**Exocyst complex component 4 (sec-8) in Caenorhabditis elegans**

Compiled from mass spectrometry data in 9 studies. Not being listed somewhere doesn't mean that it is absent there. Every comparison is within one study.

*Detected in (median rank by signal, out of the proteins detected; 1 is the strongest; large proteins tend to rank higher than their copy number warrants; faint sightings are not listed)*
  L4 larva — rank 1800 of 6000 (1 study)
  young adult — rank 2000 of 5200 (2 studies, 1300 to 2700)
  dauer larva — rank 2100 of 3100 (1 study)
  larva — rank 2300 of 3300 (1 study)
  whole animal — rank 3000 of 5000 (3 studies, 2700 to 3400)
  whole body — rank 3500 of 5300 (1 study)
  whole organism — rank 3600 of 5300 (1 study)

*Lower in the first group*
  soluble fraction of lysate from non-synchronized hsp-17 deletion Caenorhabditis elegans heated at 37 °C | added Hsp17 vs no added chaperone | 1.9x (n=4)
  soluble fraction of lysate from non-synchronized hsp-17 deletion Caenorhabditis elegans heated at 37 °C | added Sip1 vs no added chaperone | 2.4x (n=4)